**LSM7 Sm-like protein LSM7 in Arabidopsis thaliana**

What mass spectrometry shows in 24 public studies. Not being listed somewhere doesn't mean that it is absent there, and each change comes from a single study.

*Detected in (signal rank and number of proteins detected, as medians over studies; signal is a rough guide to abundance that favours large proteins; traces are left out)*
cultured cells; rank 1400 of 3500 (3 studies, 1100 to 1400)
dry seed; rank 1300 of 2800 (1 study)
whole plant; rank 2300 of 8500 (2 studies, 2200 to 2400)
leaf; rank 1400 of 3000 (3 studies, 1300 to 2600)
seedling; rank 2000 of 5400 (8 studies, middle half 1400 to 2600)
root; rank 2500 of 7100 (4 studies, 970 to 3700)
cell suspension culture; rank 2000 of 4800 (1 study)
seed; rank 2800 of 7800 (1 study)

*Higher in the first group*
72 h vs 48 h after imbibition — seeds of Arabidopsis thaliana Col-0 — 6-fold (n=3)
carbon starvation vs control with carbon — Arabidopsis thaliana Col-0 plants — 2-fold (n=4)

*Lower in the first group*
phosphite vs phosphate-starved — Arabidopsis thaliana suspension cell cultures — 1.6-fold (n=4)